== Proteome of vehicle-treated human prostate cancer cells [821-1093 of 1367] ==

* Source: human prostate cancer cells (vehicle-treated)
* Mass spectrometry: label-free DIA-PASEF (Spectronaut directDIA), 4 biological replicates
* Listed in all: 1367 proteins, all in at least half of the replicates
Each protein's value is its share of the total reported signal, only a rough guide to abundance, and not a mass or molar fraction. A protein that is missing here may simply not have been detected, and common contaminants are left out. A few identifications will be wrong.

CPT1A (Carnitine O-palmitoyltransferase 1, liver isoform): 83 ppm; PCCB (Propionyl-CoA carboxylase beta chain, mitochondrial): 83 ppm; STAU1 (Double-stranded RNA-binding protein Staufen homolog 1): 83 ppm; TXN (Thioredoxin): 83 ppm; EIF3A (Eukaryotic translation initiation factor 3 subunit A): 83 ppm; FLNA (Filamin-A): 83 ppm; CCT2 (T-complex protein 1 subunit beta): 83 ppm; RARS1 (Arginine--tRNA ligase, cytoplasmic): 82 ppm; ADAM10 (Disintegrin and metalloproteinase domain-containing protein 10): 82 ppm; ATP6V1B1/ATP6V1B2 (V-type proton ATPase subunit B, kidney isoform): 82 ppm; STEAP2 (Metalloreductase STEAP2): 82 ppm; FLOT1 (Flotillin-1): 82 ppm; ARMCX3 (Armadillo repeat-containing X-linked protein 3): 81 ppm; UBA1 (Ubiquitin-like modifier-activating enzyme 1): 81 ppm; AGR2 (Anterior gradient protein 2 homolog): 80 ppm; SPCS3 (Signal peptidase complex subunit 3): 80 ppm; TARS2 (Threonine--tRNA ligase, mitochondrial): 80 ppm; WDR1 (WD repeat-containing protein 1): 80 ppm; QARS1 (Glutamine--tRNA ligase): 80 ppm; SARS1 (Serine--tRNA ligase, cytoplasmic): 80 ppm; HMOX2 (Heme oxygenase 2): 80 ppm; CSDE1 (Cold shock domain-containing protein E1): 79 ppm; TECR (Very-long-chain enoyl-CoA reductase): 79 ppm; GFM2 (Ribosome-releasing factor 2, mitochondrial): 78 ppm; MRPL2 (Large ribosomal subunit protein uL2m): 78 ppm; SGSH (N-sulphoglucosamine sulphohydrolase): 78 ppm; PSMD14 (26S proteasome non-ATPase regulatory subunit 14): 78 ppm; CHP1 (Calcineurin B homologous protein 1): 78 ppm; CYB5R3 (NADH-cytochrome b5 reductase 3): 78 ppm.
FUBP3 (Far upstream element-binding protein 3): 78 ppm; ABCC4 (ATP-binding cassette sub-family C member 4): 78 ppm; TPD52L2 (Tumor protein D54): 78 ppm; ATIC (Bifunctional purine biosynthesis protein ATIC): 77 ppm; IQGAP1 (Ras GTPase-activating-like protein IQGAP1): 77 ppm; TMEM214 (Transmembrane protein 214): 76 ppm; MTARC1 (Mitochondrial amidoxime-reducing component 1): 76 ppm; RRP1B (Ribosomal RNA processing protein 1 homolog B): 76 ppm; EIF5B (Eukaryotic translation initiation factor 5B): 76 ppm; SRRT (Serrate RNA effector molecule homolog): 76 ppm; PSAT1 (Phosphoserine aminotransferase): 76 ppm; NUDT19 (Acyl-coenzyme A diphosphatase NUDT19): 76 ppm; NDUFB10 (NADH dehydrogenase [ubiquinone] 1 beta subcomplex subunit 10): 76 ppm; CCT8 (T-complex protein 1 subunit theta): 76 ppm; PCMT1 (Protein-L-isoaspartate(D-aspartate) O-methyltransferase): 76 ppm; NME3 (Nucleoside diphosphate kinase 3): 75 ppm; UTP20 (Small subunit processome component 20 homolog): 75 ppm; YBX1 (Y-box-binding protein 1): 75 ppm; PSMB6 (Proteasome subunit beta type-6): 75 ppm; BZW1 (eIF5-mimic protein 2): 75 ppm; FAR1 (Fatty acyl-CoA reductase 1): 75 ppm; CCT3 (T-complex protein 1 subunit gamma): 75 ppm; SNW1 (SNW domain-containing protein 1): 74 ppm; LAP3 (Cytosol aminopeptidase): 73 ppm; MLEC (Malectin): 73 ppm; ALG1 (Chitobiosyldiphosphodolichol beta-mannosyltransferase): 73 ppm; NME1 (Nucleoside diphosphate kinase A): 72 ppm; POLR2E (DNA-directed RNA polymerases I, II, and III subunit RPABC1): 72 ppm; CHDH (Choline dehydrogenase, mitochondrial): 72 ppm.
PCYOX1 (Prenylcysteine oxidase 1): 72 ppm; DEK (Protein DEK): 72 ppm; MRPL3 (Large ribosomal subunit protein uL3m): 72 ppm; RBM17 (Splicing factor 45): 72 ppm; THNSL1 (Threonine synthase-like 1): 72 ppm; TMEM43 (Transmembrane protein 43): 72 ppm; ANXA4 (Annexin A4): 71 ppm; MRPS35 (Small ribosomal subunit protein mS35): 71 ppm; SNTB2 (Beta-2-syntrophin): 71 ppm; SLC12A7 (Solute carrier family 12 member 7): 71 ppm; HIBCH (3-hydroxyisobutyryl-CoA hydrolase, mitochondrial): 71 ppm; SEC24C (Protein transport protein Sec24C): 71 ppm; ELMOD2 (ELMO domain-containing protein 2): 71 ppm; EPPK1 (Epiplakin): 71 ppm; ATP5PB (ATP synthase peripheral stalk subunit b, mitochondrial): 71 ppm; ATL2 (Atlastin-2): 70 ppm; GADD45GIP1 (Large ribosomal subunit protein mL64): 70 ppm; EEF1A2 (Elongation factor 1-alpha 2): 70 ppm; NUCB1 (Nucleobindin-1): 70 ppm; RAP2B (Ras-related protein Rap-2b): 69 ppm; CSTF2 (Cleavage stimulation factor subunit 2): 69 ppm; HDHD3 (Haloacid dehalogenase-like hydrolase domain-containing protein 3): 69 ppm; MRPS9 (Small ribosomal subunit protein uS9m): 69 ppm; CLGN (Calmegin): 69 ppm; ERBB2 (Receptor tyrosine-protein kinase erbB-2): 69 ppm; AKR1A1 (Aldo-keto reductase family 1 member A1): 69 ppm; BCAT2 (Branched-chain-amino-acid aminotransferase, mitochondrial): 69 ppm; S100A11 (Protein S100-A11): 68 ppm; TIMM50 (Mitochondrial import inner membrane translocase subunit TIM50): 68 ppm.
AUH (Methylglutaconyl-CoA hydratase, mitochondrial): 68 ppm; DHX30 (ATP-dependent RNA helicase DHX30): 68 ppm; PSMB7 (Proteasome subunit beta type-7): 68 ppm; SLC25A12 (Electrogenic aspartate/glutamate antiporter SLC25A12, mitochondrial): 68 ppm; PSMD11 (26S proteasome non-ATPase regulatory subunit 11): 67 ppm; LACTB (Serine beta-lactamase-like protein LACTB, mitochondrial): 67 ppm; RAB2A (Ras-related protein Rab-2A): 67 ppm; G3BP2 (Ras GTPase-activating protein-binding protein 2): 67 ppm; CSNK2A1 (Casein kinase II subunit alpha): 67 ppm; PRSS8 (Prostasin): 67 ppm; RAB3D (Ras-related protein Rab-3D): 67 ppm; HSP90AA1 (Heat shock protein HSP 90-alpha): 66 ppm; STXBP2 (Syntaxin-binding protein 2): 66 ppm; MLYCD (Malonyl-CoA decarboxylase, mitochondrial): 66 ppm; ABHD12 (Lysophosphatidylserine lipase ABHD12): 66 ppm; PSMC3 (26S proteasome regulatory subunit 6A): 66 ppm; RMDN3 (Regulator of microtubule dynamics protein 3): 66 ppm; SRP68 (Signal recognition particle subunit SRP68): 64 ppm; PDAP1 (28 kDa heat- and acid-stable phosphoprotein): 64 ppm; NPEPPS (Puromycin-sensitive aminopeptidase): 64 ppm; PYCR2 (Pyrroline-5-carboxylate reductase 2): 64 ppm; SNRPA (U1 small nuclear ribonucleoprotein A): 64 ppm; TCP1 (T-complex protein 1 subunit alpha): 63 ppm; SDF2L1 (Stromal cell-derived factor 2-like protein 1): 62 ppm; RPL10 (Large ribosomal subunit protein uL16): 62 ppm; MRPL49 (Large ribosomal subunit protein mL49): 62 ppm; ABCF2 (ATP-binding cassette sub-family F member 2): 62 ppm; RPL7L1 (Ribosomal protein uL30-like): 62 ppm; DAP3 (Small ribosomal subunit protein mS29): 62 ppm.
MIF (Macrophage migration inhibitory factor): 61 ppm; YARS1 (Tyrosine--tRNA ligase, cytoplasmic): 61 ppm; COQ8A (Atypical kinase COQ8A, mitochondrial): 61 ppm; ITGA6 (Integrin alpha-6): 61 ppm; NOP10 (H/ACA ribonucleoprotein complex subunit 3): 61 ppm; SSR4 (Translocon-associated protein subunit delta): 61 ppm; CMPK1 (UMP-CMP kinase): 61 ppm; ZC3HAV1 (Zinc finger CCCH-type antiviral protein 1): 60 ppm; HSDL2 (Hydroxysteroid dehydrogenase-like protein 2): 60 ppm; HNRNPH2 (Heterogeneous nuclear ribonucleoprotein H2): 60 ppm; SNRNP200 (U5 small nuclear ribonucleoprotein 200 kDa helicase): 60 ppm; GOSR1 (Golgi SNAP receptor complex member 1): 60 ppm; NSUN2 (RNA cytosine C(5)-methyltransferase NSUN2): 60 ppm; NTPCR (Cancer-related nucleoside-triphosphatase): 60 ppm; UBAC2 (Ubiquitin-associated domain-containing protein 2): 60 ppm; SUPT16H (FACT complex subunit SPT16): 60 ppm; SPCS2 (Signal peptidase complex subunit 2): 59 ppm; IDE (Insulin-degrading enzyme): 59 ppm; ARL8B (ADP-ribosylation factor-like protein 8B): 59 ppm; DDX18 (ATP-dependent RNA helicase DDX18): 59 ppm; MAN2B1 (Lysosomal alpha-mannosidase): 58 ppm; SOD1 (Superoxide dismutase [Cu-Zn]): 58 ppm; RIDA (2-iminobutanoate/2-iminopropanoate deaminase): 58 ppm; BOP1 (Ribosome biogenesis protein BOP1): 58 ppm; RFC4 (Replication factor C subunit 4): 58 ppm; MRPS5 (Small ribosomal subunit protein uS5m): 57 ppm; CAPN1 (Calpain-1 catalytic subunit): 57 ppm; SFXN3 (Sideroflexin-3): 57 ppm; NIPSNAP3A (Protein NipSnap homolog 3A): 57 ppm.
FAM177A1 (Protein FAM177A1): 57 ppm; MRPL14 (Large ribosomal subunit protein uL14m): 57 ppm; ARMC10 (Armadillo repeat-containing protein 10): 57 ppm; EMC2 (ER membrane protein complex subunit 2): 57 ppm; STRAP (Serine-threonine kinase receptor-associated protein): 56 ppm; DYNC1H1 (Cytoplasmic dynein 1 heavy chain 1): 56 ppm; NIPSNAP2 (Protein NipSnap homolog 2): 56 ppm; COPB1 (Coatomer subunit beta): 56 ppm; NDUFB3 (NADH dehydrogenase [ubiquinone] 1 beta subcomplex subunit 3): 55 ppm; HSD17B12 (Very-long-chain 3-oxoacyl-CoA reductase): 55 ppm; DPM1 (Dolichol-phosphate mannosyltransferase subunit 1): 55 ppm; VPS35 (Vacuolar protein sorting-associated protein 35): 55 ppm; THOC6 (THO complex subunit 6): 55 ppm; GART (Trifunctional purine biosynthetic protein adenosine-3): 54 ppm; SRI (Sorcin): 54 ppm; FAM120C (Constitutive coactivator of PPAR-gamma-like protein 2): 54 ppm; ADAR (Double-stranded RNA-specific adenosine deaminase): 54 ppm; TARDBP (TAR DNA-binding protein 43): 54 ppm; SLC25A19 (Mitochondrial thiamine pyrophosphate carrier): 53 ppm; CISD2 (CDGSH iron-sulfur domain-containing protein 2): 53 ppm; DDX28 (Probable ATP-dependent RNA helicase DDX28): 53 ppm; ACAD8 (Isobutyryl-CoA dehydrogenase, mitochondrial): 53 ppm; SIL1 (Nucleotide exchange factor SIL1): 53 ppm; YLPM1 (YLP motif-containing protein 1): 53 ppm; ACBD5 (Acyl-CoA-binding domain-containing protein 5): 52 ppm; USP5 (Ubiquitin carboxyl-terminal hydrolase 5): 52 ppm; CCT5 (T-complex protein 1 subunit epsilon): 52 ppm; GLOD4 (Glyoxalase domain-containing protein 4): 52 ppm; TSPO (Translocator protein): 52 ppm.
MAVS (Mitochondrial antiviral-signaling protein): 51 ppm; PSMC2 (26S proteasome regulatory subunit 7): 51 ppm; PRMT1 (Protein arginine N-methyltransferase 1): 51 ppm; RDH14 (Retinol dehydrogenase 14): 51 ppm; APEX1 (DNA repair nuclease/redox regulator APEX1): 51 ppm; NLN (Neurolysin, mitochondrial): 51 ppm; LAMC1 (Laminin subunit gamma-1): 51 ppm; IMP4 (U3 small nucleolar ribonucleoprotein protein IMP4): 51 ppm; TARS1 (Threonine--tRNA ligase 1, cytoplasmic): 50 ppm; MARS2 (Methionine--tRNA ligase, mitochondrial): 50 ppm; RHOG (Rho-related GTP-binding protein RhoG): 50 ppm; XPNPEP1 (Xaa-Pro aminopeptidase 1): 49 ppm; NAXE (NAD(P)H-hydrate epimerase): 49 ppm; UTRN (Utrophin): 49 ppm; SF3B2 (Splicing factor 3B subunit 2): 49 ppm; KIAA0319L (Dyslexia-associated protein KIAA0319-like protein): 49 ppm; PNN (Pinin): 49 ppm; DDX24 (ATP-dependent RNA helicase DDX24): 48 ppm; EIF3F (Eukaryotic translation initiation factor 3 subunit F): 48 ppm; TIMM23 (Mitochondrial import inner membrane translocase subunit Tim23): 48 ppm; SDR39U1 (Epimerase family protein SDR39U1): 48 ppm; LARS2 (Leucine--tRNA ligase, mitochondrial): 48 ppm; SEC16A (Protein transport protein Sec16A): 48 ppm; NFS1 (Cysteine desulfurase): 48 ppm; SMPDL3B (Acid sphingomyelinase-like phosphodiesterase 3b): 48 ppm; BDH1 (D-beta-hydroxybutyrate dehydrogenase, mitochondrial): 47 ppm; AP1M2 (AP-1 complex subunit mu-2): 47 ppm; EIF2A (Eukaryotic translation initiation factor 2A): 47 ppm; COQ9 (Ubiquinone biosynthesis protein COQ9, mitochondrial): 47 ppm.
HACL1 (2-hydroxyacyl-CoA lyase 1): 47 ppm; ENDOD1 (Endonuclease domain-containing 1 protein): 47 ppm; MARCKSL1 (MARCKS-related protein): 47 ppm; AHNAK (Neuroblast differentiation-associated protein AHNAK): 47 ppm; EIF5A/EIF5A2 (Eukaryotic translation initiation factor 5A-1): 47 ppm; MYH11 (Myosin-11): 47 ppm; RRP1 (Ribosomal RNA processing protein 1 homolog A): 47 ppm; MRPL24 (Large ribosomal subunit protein uL24m): 46 ppm; NDUFS6 (NADH dehydrogenase [ubiquinone] iron-sulfur protein 6, mitochondrial): 46 ppm; EIF3CL/EIF3C (Eukaryotic translation initiation factor 3 subunit C-like protein): 46 ppm; DNTTIP2 (Deoxynucleotidyltransferase terminal-interacting protein 2): 46 ppm; RBM28 (RNA-binding protein 28): 45 ppm; SFXN2 (Sideroflexin-2): 45 ppm; HAX1 (HCLS1-associated protein X-1): 45 ppm; ANP32A (Acidic leucine-rich nuclear phosphoprotein 32 family member A): 45 ppm; DDX1 (ATP-dependent RNA helicase DDX1): 45 ppm; NT5DC2 (5'-nucleotidase domain-containing protein 2): 45 ppm; ALYREF (THO complex subunit 4): 45 ppm; MECP2 (Methyl-CpG-binding protein 2): 45 ppm; ZC3H11A (Zinc finger CCCH domain-containing protein 11A): 45 ppm; SARNP (SAP domain-containing ribonucleoprotein): 45 ppm; MBLAC2 (Acyl-coenzyme A thioesterase MBLAC2): 44 ppm; NCEH1 (Neutral cholesterol ester hydrolase 1): 44 ppm; GOT1 (Aspartate aminotransferase, cytoplasmic): 44 ppm; YIPF4 (Protein YIPF4): 44 ppm; PARN (Poly(A)-specific ribonuclease PARN): 44 ppm; PARS2 (Probable proline--tRNA ligase, mitochondrial): 44 ppm; COQ3 (Ubiquinone biosynthesis O-methyltransferase, mitochondrial): 44 ppm; AHCTF1 (Protein ELYS): 43 ppm.
LMAN1 (Protein ERGIC-53): 43 ppm; PDE12 (2',5'-phosphodiesterase 12): 43 ppm; KARS1 (Lysine--tRNA ligase): 43 ppm; PATJ (InaD-like protein): 43 ppm; NHERF1 (Na(+)/H(+) exchange regulatory cofactor NHE-RF1): 43 ppm; GNAI1 (Guanine nucleotide-binding protein G(i) subunit alpha-1): 43 ppm; EPHX2 (Bifunctional epoxide hydrolase 2): 42 ppm; EIF4B (Eukaryotic translation initiation factor 4B): 42 ppm; TBL3 (Transducin beta-like protein 3): 42 ppm; BCKDHA (2-oxoisovalerate dehydrogenase subunit alpha, mitochondrial): 42 ppm; ATP7A (Copper-transporting ATPase 1): 42 ppm; GAA (Lysosomal alpha-glucosidase): 42 ppm; NAP1L4 (Nucleosome assembly protein 1-like 4): 42 ppm; SRPK2 (SRSF protein kinase 2): 42 ppm; SUMF2 (Inactive C-alpha-formylglycine-generating enzyme 2): 42 ppm; RAB25 (Ras-related protein Rab-25): 41 ppm; NUP93 (Nuclear pore complex protein Nup93): 41 ppm; BNIP1 (Vesicle transport protein SEC20): 41 ppm; MYDGF (Myeloid-derived growth factor): 41 ppm; RAB27B (Ras-related protein Rab-27B): 41 ppm; DDX23 (Probable ATP-dependent RNA helicase DDX23): 41 ppm; SNRPGP15/SNRPG (Putative small nuclear ribonucleoprotein G-like protein 15): 41 ppm; CORO1B (Coronin-1B): 40 ppm; RPL30 (Large ribosomal subunit protein eL30): 40 ppm; SCPEP1 (Retinoid-inducible serine carboxypeptidase): 40 ppm; ASPH (Aspartyl/asparaginyl beta-hydroxylase): 40 ppm; DLG1 (Disks large homolog 1): 40 ppm; PCBP1 (Poly(rC)-binding protein 1): 40 ppm; SCCPDH (Saccharopine dehydrogenase-like oxidoreductase): 40 ppm.
HNRNPA3 (Heterogeneous nuclear ribonucleoprotein A3): 39 ppm; FXN (Frataxin, mitochondrial): 39 ppm; MCM7 (DNA replication licensing factor MCM7): 39 ppm; CTSZ (Cathepsin Z): 39 ppm; NDUFA10 (NADH dehydrogenase [ubiquinone] 1 alpha subcomplex subunit 10, mitochondrial): 38 ppm; USE1 (Vesicle transport protein USE1): 38 ppm; MAPRE1 (Microtubule-associated protein RP/EB family member 1): 38 ppm; PSMC1 (26S proteasome regulatory subunit 4): 38 ppm; MYL12B/MYL12A/MYL9 (Myosin regulatory light chain 12B): 38 ppm; LAMTOR2 (Ragulator complex protein LAMTOR2): 38 ppm; LPCAT1 (Lysophosphatidylcholine acyltransferase 1): 38 ppm; LIG3 (DNA ligase 3): 38 ppm.